Title: Metabolites in culture medium of unstretched mouse HL-1 atrial cardiomyocytes carrying a control shRNA

HL-1 is a mouse atrial cardiomyocyte cell line that keeps a cardiac phenotype in culture. These cells were grown on gelatin and fibronectin-coated silicone membranes, transduced with an adenovirus carrying a scrambled control shRNA, and left unstretched in serum-free DMEM. The spent medium was analysed by untargeted GC-MS after methoximation and trimethylsilylation, so it reflects both medium components and what the cells take up or release.

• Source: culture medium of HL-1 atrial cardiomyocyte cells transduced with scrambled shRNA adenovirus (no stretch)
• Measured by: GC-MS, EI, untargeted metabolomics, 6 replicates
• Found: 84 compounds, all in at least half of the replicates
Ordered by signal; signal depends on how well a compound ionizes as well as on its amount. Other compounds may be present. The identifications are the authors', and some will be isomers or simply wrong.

Gluconolactone; Hexose; Lactic acid; Glycine; Threonine; Lysine; Glycerol; Stearic acid; Serine; Tyrosine; myo-Inositol; Valine; Phenylalanine; Leucine; Isoleucine; Glutamine; 2-Oxoisocaproic acid or 3-Methyl-2-oxovaleric acid; Glutamic acid; Fructose; Tryptophan; Methionine; Pantothenic acid; Succinic acid; Alanine; Phosphoric acid; Pyruvic acid; Aminomalonic acid; Urea.
Benzoic acid; Aldopentose; Disaccharide; Isomaltose or Disaccharide; Citric acid or Isocitric acid; Proline; Ornithine; Malic acid; 2-Ketoisovaleric acid; Threitol or Erythritol; Nicotinamide; Heptadecanoic acid or Octadecanol; Glyceric acid; Cholesterol; N-Methylglutamic acid; 5-Hydroxymethylfurfural; Methionine sulfoxide; 1,2-Propanediol; Arachidic acid: detected in 5 of 6; 2-Hydroxyglutaric acid; Aspartic acid; Dihydroxyacetone; Lactose or Disaccharide; 2-Oxoglutaric acid: detected in 4 of 6; Glycolic acid: detected in 5 of 6; Threonic acid; Erythronic acid; Gluconic acid or Sugar acid.
Trisaccharide; Sucrose or Disaccharide: detected in 5 of 6; Fumaric acid; 4-Hydroxymandelic acid; Pentitol; Guanine; Hydroquinone; beta-Alanine; Pentonic acid; Uracil; 2-Phenylacetamide: detected in 5 of 6; 4-Hydroxyphenylacetic acid; N-Acetylleucine; Hydroxyproline: detected in 4 of 6; Vanillic acid: detected in 5 of 6; Citramalic acid; Citrulline: detected in 5 of 6; Xanthine: detected in 5 of 6; Phenylacetic acid; Threose or Erythrose; Lauric acid: detected in 3 of 6; Glycerol 1-phosphate: detected in 4 of 6; Nonanoic acid: detected in 5 of 6; Putrescine; N1-Methyltryptamine: detected in 5 of 6; Gamma-Hydroxybutyric acid or Ethylmalonic acid: detected in 5 of 6; Decanoic acid: detected in 4 of 6; 4-Hydroxypyridine: detected in 4 of 6.

Gluconolactone and hexose lead the list, consistent with glucose-rich DMEM. Lactic acid, a glycolytic end product exported by the cells, ranks third, and the amino acids supplied by the medium follow.